## Pyruvate dehydrogenase E1 component subunit alpha (LOC100781250) in Glycine max

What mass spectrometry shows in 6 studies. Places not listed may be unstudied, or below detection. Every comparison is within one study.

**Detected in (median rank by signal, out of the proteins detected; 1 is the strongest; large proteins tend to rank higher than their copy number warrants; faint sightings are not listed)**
  root  rank 400 of 5500 (1 study)
  leaf  rank 610 of 4500 (2 studies, 380 to 840)
  radicle  rank 800 of 3100 (1 study)
  alternative protein food  rank 1500 of 4300 (1 study)
  seed  rank 2400 of 3500 (1 study)